Os02g0186500 protein (Os02g0186500) in Oryza sativa

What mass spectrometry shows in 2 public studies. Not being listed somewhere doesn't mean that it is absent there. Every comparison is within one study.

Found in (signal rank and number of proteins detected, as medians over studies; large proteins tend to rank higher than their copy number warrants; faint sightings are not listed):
- leaf: rank 3200 of 7800 (1 study)
- shoot (Oryza sativa with Rhizoctonia solani): rank 2600 of 4300 (1 study)
- seed: rank 3200 of 6000 (1 study)
- shoot: rank 2800 of 4300 (1 study)

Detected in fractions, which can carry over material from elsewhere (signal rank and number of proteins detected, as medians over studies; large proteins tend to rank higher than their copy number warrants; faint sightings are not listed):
- shoot, extracellular vesicles: rank 830 of 3900 (1 study)
- shoot, extracellular vesicles (Oryza sativa with Rhizoctonia solani): rank 920 of 3300 (1 study)